# Protein MON2 homolog (MON2), Sus scrofa

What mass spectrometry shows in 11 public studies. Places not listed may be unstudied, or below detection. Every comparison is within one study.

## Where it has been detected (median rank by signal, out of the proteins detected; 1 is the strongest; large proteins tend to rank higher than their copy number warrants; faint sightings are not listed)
- pancreas [rank 890 of 6500 (2 studies, 590 to 1200)]
- oocytes [rank 650 of 1700 (1 study)]
- stomach fundus [rank 1000 of 2400 (1 study)]
- pancreatic ductal organoids [rank 1900 of 8300 (1 study)]
- anterior pituitary cells [rank 1800 of 6400 (1 study)]
- breast [rank 1500 of 2200 (1 study)]
- cecum [rank 2000 of 3500 (1 study)]
- lung [rank 2700 of 6100 (1 study)]
- endometrium [rank 2600 of 5100 (1 study)]
- caudate nucleus [rank 2600 of 5100 (1 study)]
- stomach pylorus [rank 2100 of 3000 (1 study)]
- cerebral cortex [rank 2600 of 4600 (1 study)]
- proximal colon [rank 2300 of 3500 (1 study)]
- liver [rank 3200 of 5600 (1 study)]